PE 16:1_17:1

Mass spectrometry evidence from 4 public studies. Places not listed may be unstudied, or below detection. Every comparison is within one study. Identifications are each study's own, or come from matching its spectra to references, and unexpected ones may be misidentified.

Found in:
* Angus cells (Canis lupus familiaris)  1 study
* Bliley cells (Canis lupus familiaris)  1 study
* C2 cells (Canis lupus familiaris)  1 study
* CML10C2 cells (Canis lupus familiaris)  1 study
* CMT12 cells (Canis lupus familiaris)  1 study
* CMT27 cells (Canis lupus familiaris)  1 study
* CTAC cells (Canis lupus familiaris)  1 study
* Cindy-HSA cells (Canis lupus familiaris)  1 study
* D17 cells (Canis lupus familiaris)  1 study
* DH82 cells (Canis lupus familiaris)  1 study
* Jones cells (Canis lupus familiaris)  1 study
* Kinsey cells (Canis lupus familiaris)  1 study
* Nike cells (Canis lupus familiaris)  1 study
* OS24 cells (Canis lupus familiaris)  1 study
* OSA8 cells (Canis lupus familiaris)  1 study
* PARKS cells (Canis lupus familiaris)  1 study
* SB cells (Canis lupus familiaris)  1 study
* STSA-1 cells (Canis lupus familiaris)  1 study
* Tyler1 cells (Canis lupus familiaris)  1 study
* Tyler2 cells (Canis lupus familiaris)  1 study
* Yamane cells (Canis lupus familiaris)  1 study
* head (Drosophila melanogaster)  1 study
* HEK293 cells (Homo sapiens)  1 study
* tongue (Homo sapiens)  1 study